Sus scrofa GCA – Grancalcin [A0A4X1VHX8]

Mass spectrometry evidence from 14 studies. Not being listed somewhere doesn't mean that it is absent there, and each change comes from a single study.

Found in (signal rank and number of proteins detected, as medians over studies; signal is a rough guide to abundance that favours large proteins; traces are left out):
• pancreas	rank 1400 of 6500 (2 studies, 1300 to 1400)
• caudate nucleus	rank 1500 of 5100 (1 study)
• granulosa cells	rank 1400 of 4300 (1 study)
• pancreatic ductal organoids	rank 2100 of 8300 (1 study)
• airway leukocytes	rank 1200 of 2400 (1 study)
• proximal colon	rank 2000 of 3500 (1 study)
• lung	rank 2600 of 6100 (1 study)
• cerebral cortex	rank 2300 of 4600 (1 study)
• lung	rank 2400 of 4600 (1 study)
• peripheral blood mononuclear cells	rank 2000 of 2800 (1 study)
• distal colon	rank 2200 of 3200 (1 study)
• pituitary gland	rank 3100 of 6400 (1 study)
• endometrium	rank 3000 of 5100 (1 study)
• liver	rank 3200 of 5600 (1 study)

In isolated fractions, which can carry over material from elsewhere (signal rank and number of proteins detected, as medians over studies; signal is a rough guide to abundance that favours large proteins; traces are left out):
• gastric parietal cells, tubulovesicles	rank 550 of 2400 (1 study)
• gastric parietal cells, stimulation-associated vesicles	rank 560 of 2400 (1 study)

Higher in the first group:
• lung biopsies of anaesthetised Yorkshire pigs | endpoint after lavage and harmful ventilation vs before injury | 2.8x (n=2)